# Bordetella pertussis BP1512 (CENP-V/GFA domain-containing protein)

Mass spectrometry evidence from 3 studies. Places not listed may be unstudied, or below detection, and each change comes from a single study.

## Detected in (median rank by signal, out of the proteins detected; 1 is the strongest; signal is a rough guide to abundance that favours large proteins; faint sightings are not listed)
cultured cells: #660 of 1900 (2 studies, 460 to 860)

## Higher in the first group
hfq deletion vs wild type, both in iron-replete medium — Bordetella pertussis Tohama I cultured in Steiner-Scholte medium — quantified only in hfq mutant iron-replete (n=4)
iron-depleted vs iron-replete medium, wild type — Bordetella pertussis Tohama I cultured in Steiner-Scholte medium — quantified only in WT iron-depleted (n=4)
iron-depleted vs iron-replete medium, hfq mutant — Bordetella pertussis Tohama I cultured in Steiner-Scholte medium — 1.8× (n=4)

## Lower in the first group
hfq deletion vs wild type, both in iron-depleted medium — Bordetella pertussis Tohama I cultured in Steiner-Scholte medium — 1.7× (n=4)